## CELE_Y54E5A.5 Polysaccharide biosynthesis domain-containing protein, Caenorhabditis elegans

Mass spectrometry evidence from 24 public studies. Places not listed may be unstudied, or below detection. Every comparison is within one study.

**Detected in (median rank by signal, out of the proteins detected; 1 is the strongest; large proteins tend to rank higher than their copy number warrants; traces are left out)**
  whole body  no. 940 of 5100 (4 studies, 250 to 1600)
  gonad  no. 730 of 2500 (1 study)
  whole organism  no. 970 of 4100 (6 studies, 720 to 1300)
  larva  no. 920 of 3300 (1 study)
  adult worm  no. 730 of 2100 (1 study)
  dauer larva  no. 1200 of 3100 (1 study)
  embryo  no. 1100 of 1900 (1 study)
  young adult  no. 1800 of 4900 (3 studies, 480 to 1800)
  whole animal  no. 1800 of 4700 (4 studies, 1400 to 2600)
  intestine  no. 1500 of 2100 (1 study)

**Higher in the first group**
  UV-B (60 mJ/cm2, 6 h) vs mock treatment [whole L1 larvae of Caenorhabditis elegans (wild type N2)]: 1.5-fold (n=5)
  UV-B (60 mJ/cm2, 6 h) vs mock treatment [whole L1 larvae of Caenorhabditis elegans lin-52(n771) mutants]: 1.6-fold (n=5)
  ncl-1 RNAi vs control RNAi at adult day 6 [whole adult Caenorhabditis elegans worms fed E. coli HT115]: 1.6-fold (n=5)

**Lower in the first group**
  adult day 10 vs adult day 1 [single whole adult Caenorhabditis elegans worms]: 1.7-fold (n=10)
  adult day 10 vs adult day 5 [single whole adult Caenorhabditis elegans worms]: 1.9-fold (n=10)

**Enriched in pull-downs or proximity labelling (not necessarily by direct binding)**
  UFD-3 TurboID pull-down vs no TurboID control [streptavidin pull-downs from Caenorhabditis elegans worms]: 6.5-fold (n=3)
  Sip1 pull-down vs pre-immune serum control, at 37 °C [antiserum co-immunoprecipitations from lysate of mixed-stage Caenorhabditis elegans worms]: quantified only in Sip1 37 °C (n=3)
  Hsp16.2 pull-down vs pre-immune serum control, at 37 °C [antiserum co-immunoprecipitations from lysate of mixed-stage Caenorhabditis elegans worms]: quantified only in Hsp16.2 37 °C (n=3)
  ENDU-2::EGFP pull-down vs control pull-down [anti-GFP immunoprecipitates from Caenorhabditis elegans animals]: quantified only in ENDU-2 IP (n=2)

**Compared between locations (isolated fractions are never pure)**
  gonad vs intestine, single-worm tissue [Caenorhabditis elegans]: 5.3-fold higher (n=6)
  gonad vs intestine [Caenorhabditis elegans]: 20-fold higher (n=3)